**Eukaryotic translation initiation factor 1B (EIF1B) in Equus caballus**

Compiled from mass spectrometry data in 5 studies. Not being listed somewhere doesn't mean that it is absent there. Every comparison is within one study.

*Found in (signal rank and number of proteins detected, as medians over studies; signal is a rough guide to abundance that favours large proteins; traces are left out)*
• myofibroblasts  rank 1100 of 3200 (1 study)
• superficial digital flexor tendon  rank 1400 of 4600 (1 study)
• deep digital flexor tendon  rank 1400 of 3900 (1 study)
• endometrium  rank 1100 of 2000 (1 study)
• articular cartilage  rank 1500 of 3000 (1 study)
• right atrium  rank 1500 of 3000 (1 study)
• left ventricle  rank 1500 of 2700 (1 study)
• common digital extensor tendon  rank 1800 of 3800 (1 study)
• left atrium  rank 1700 of 3100 (1 study)